# Rattus norvegicus RING-type E3 ubiquitin transferase (Syvn1)

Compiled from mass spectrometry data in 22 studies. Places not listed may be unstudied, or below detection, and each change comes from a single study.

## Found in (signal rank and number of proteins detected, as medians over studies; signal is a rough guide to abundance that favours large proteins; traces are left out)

• prostate; #1200 of 3900 (1 study)
• cultured neuronal cells; #1600 of 6300 (1 study)
• spermatocytes; #1400 of 4300 (1 study)
• submandibular gland; #1400 of 4700 (1 study)
• spermatids; #1700 of 4200 (1 study)
• INS-1E cells; #2600 of 10000 (1 study)
• Sertoli cells; #1900 of 4400 (1 study)
• astrocytes; #2100 of 3700 (1 study)
• nucleus accumbens; #2600 of 4600 (1 study)
• NR8383 cells; #3000 of 6000 (1 study)
• medial prefrontal cortex; #2700 of 4500 (1 study)
• hippocampus; #3300 of 6800 (4 studies, 2600 to 4000)
• oligodendrocyte precursor cells; #2400 of 3400 (1 study)
• bone marrow mesenchymal stromal cells; #3700 of 7300 (1 study)
• liver; #3000 of 4600 (3 studies, 1600 to 3400)
• cortical neurons; #3200 of 4700 (1 study)
• testis; #3600 of 5600 (1 study)
• neurointermediate lobe of pituitary; #4600 of 7000 (1 study)
• heart; #4600 of 6700 (1 study)

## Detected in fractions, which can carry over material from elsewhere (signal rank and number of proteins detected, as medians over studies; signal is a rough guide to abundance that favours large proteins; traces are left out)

• INS-1E cells, membranes; #1500 of 9300 (1 study)
• liver, microsomes; #1300 of 5400 (1 study)

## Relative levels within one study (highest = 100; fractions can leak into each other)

• fractions of INS-1E cells: membranes 100, whole 54, nucleus 38

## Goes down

• 7-day myotubes vs undifferentiated myoblasts, in membrane-enriched fraction of rat L6 myoblast cell line differentiated into myotubes: 1.6x (n=3)

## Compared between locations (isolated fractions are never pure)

• membrane fraction vs total lysate, in Rattus norvegicus INS-1E cells: 1.5x higher (n=3)